Regulator of chromosome condensation 1 (RCC1), Chlorocebus sabaeus [A0A0D9S810]

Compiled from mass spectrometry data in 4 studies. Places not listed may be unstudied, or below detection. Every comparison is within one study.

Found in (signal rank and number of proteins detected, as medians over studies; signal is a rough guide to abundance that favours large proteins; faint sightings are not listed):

  COS-7 cells; rank 680 of 7900 (1 study)
  Vero E6 cells (Chlorocebus sabaeus with Severe acute respiratory syndrome coronavirus 2); rank 960 of 4400 (3 studies, 740 to 2400)
  Vero E6 cells; rank 2900 of 6100 (1 study)